# Cystathione gamma lyase (TCDM_00169), Trypanosoma cruzi [V5DUQ5]

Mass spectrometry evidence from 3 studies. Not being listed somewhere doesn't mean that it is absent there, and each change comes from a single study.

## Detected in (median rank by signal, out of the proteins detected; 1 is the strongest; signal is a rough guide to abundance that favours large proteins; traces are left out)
cultured cells — #91 of 3200 (3 studies, 44 to 160)
cultured cells — #88 of 1900 (1 study)
cultured cells (Trypanosoma cruzi with Rattus norvegicus) — #400 of 3100 (1 study)

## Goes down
amastigotes vs epimastigotes [Trypanosoma cruzi Sylvio X10 amastigotes purified from infected H9-C2 cardiomyocyte cultures vs Trypanosoma cruzi Sylvio X10 epimastigotes from axenic culture]: 1.8× (n=4)
cell-derived trypomastigotes vs epimastigotes [Trypanosoma cruzi Sylvio X10 cell culture-derived trypomastigotes from infected H9-C2 cardiomyocyte cultures vs Trypanosoma cruzi Sylvio X10 epimastigotes from axenic culture]: 1.7× (n=4)